Macaca fascicularis EPN2 (Epsin 2) [A0A2K5WRE9]

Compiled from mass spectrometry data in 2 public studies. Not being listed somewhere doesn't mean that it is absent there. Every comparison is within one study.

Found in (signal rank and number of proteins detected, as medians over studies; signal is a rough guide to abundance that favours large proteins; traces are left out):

spinal cord — no. 2000 of 5200 (1 study)
cerebral cortex — no. 2100 of 5300 (1 study)

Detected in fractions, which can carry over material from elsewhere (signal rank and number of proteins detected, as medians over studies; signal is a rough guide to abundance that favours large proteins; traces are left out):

cerebral cortex, synaptosomes — no. 1900 of 7900 (1 study)